## Drosophila melanogaster Dmel\CG3987 GH09123p

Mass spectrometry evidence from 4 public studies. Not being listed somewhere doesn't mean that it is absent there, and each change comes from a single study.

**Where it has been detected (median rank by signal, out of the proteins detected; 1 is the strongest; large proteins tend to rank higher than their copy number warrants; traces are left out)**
midgut	no. 280 of 1900 (2 studies, 200 to 370)

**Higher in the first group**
POLγ exonuclease-deficient mtDNA mutator vs tamas wild-type control — whole third instar Drosophila melanogaster larvae — 2.2x (n=4)

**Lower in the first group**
P. entomophila infection (16 h) vs uninfected — dissected guts of adult male Drosophila melanogaster — 1.7x (n=5)
P. entomophila infection (16 h) vs uninfected — dissected guts of adult female Drosophila melanogaster — 2.9x (n=5)
heterozygous dilp1 mutation vs mtDNA mutator alone — whole third instar Drosophila melanogaster larvae — 2.3x (n=4)